**Drosophila melanogaster Cht9 – Chitinase 9 [Q9W2M5]**

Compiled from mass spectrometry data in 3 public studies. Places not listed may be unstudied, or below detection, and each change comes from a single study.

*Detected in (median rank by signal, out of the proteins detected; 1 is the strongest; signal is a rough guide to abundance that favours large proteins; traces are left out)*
• larva: #2000 of 5100 (2 studies, 1100 to 3000)

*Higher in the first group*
• heterozygous dilp1 mutation vs mtDNA mutator alone [whole third instar Drosophila melanogaster larvae]: 2.7-fold (n=4)
• heterozygous tim14 mutation vs mtDNA mutator alone [whole third instar Drosophila melanogaster larvae]: 3.6-fold (n=4)

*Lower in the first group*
• P. entomophila infection (6 h) vs uninfected [dissected guts of adult male Drosophila melanogaster]: 4-fold (n=5)
• P. entomophila infection (16 h) vs uninfected [dissected guts of adult male Drosophila melanogaster]: 1.9-fold (n=5)
• P. entomophila infection (16 h) vs uninfected [dissected guts of adult female Drosophila melanogaster]: 4.3-fold (n=5)